Title: Homo sapiens NEUROG2 (Neurogenin-2)

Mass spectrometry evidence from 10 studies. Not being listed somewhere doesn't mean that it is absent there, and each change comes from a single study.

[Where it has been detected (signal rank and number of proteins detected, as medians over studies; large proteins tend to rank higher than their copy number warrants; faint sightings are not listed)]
- induced neurons — no. 1300 of 5900 (3 studies, 430 to 1500)
- iPSC-derived neurons — no. 4500 of 8100 (3 studies, 1100 to 4500)

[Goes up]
- Ngn2-induced neurons (18 days) vs hiPSCs — human hiPSC-derived Ngn2-induced neurons vs human hiPSCs — 130× (n=2)
- differentiation time point 10 vs time point 1 — human iPSC-derived NGN2-induced glutamatergic neurons — 7.8× (n=2)
- day 1 vs day 0 of neuronal differentiation — H9 human embryonic stem cells differentiating into induced neurons by NGN2 induction — 23× (n=2)
- day 2 vs day 0 of neuronal differentiation — H9 human embryonic stem cells differentiating into induced neurons by NGN2 induction — 30× (n=2)
- day 4 vs day 0 of neuronal differentiation — H9 human embryonic stem cells differentiating into induced neurons by NGN2 induction — 12× (n=2)
- day 6 vs day 0 of neuronal differentiation — H9 human embryonic stem cells differentiating into induced neurons by NGN2 induction — 8.9× (n=2); this study has 4 more such comparisons
- 9 days of differentiation vs undifferentiated iPSCs — human iPSC-derived NGN2-induced glial-free excitatory neurons (igNeurons) differentiated from iPSCs — 4.2× (n=3)
- day 40 neurons vs undifferentiated iPSCs — human iPSC-derived NGN2-induced glial-free excitatory neurons (igNeurons) differentiated from iPSCs — 6.9× (n=3)
- day 7 of neuronal induction vs undifferentiated iPSCs — human iPSC-derived cells carrying doxycycline-inducible NGN2, cultured feeder-free — quantified only in Day 7 neurons (n=3)
- day 14 of neuronal induction vs undifferentiated iPSCs — human iPSC-derived cells carrying doxycycline-inducible NGN2, cultured feeder-free — quantified only in Day 14 neurons (n=3)

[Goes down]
- iPSC 201B7 vs parental dermal fibroblasts — human induced pluripotent stem cells 201B7 vs human dermal fibroblasts HDF1388 in culture — quantified only in Fibroblasts (n=3)

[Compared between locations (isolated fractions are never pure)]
- neurites vs somata, wild-type ZNF804A — Homo sapiens iPSC-derived cortical neurons — 2.6× lower (n=5)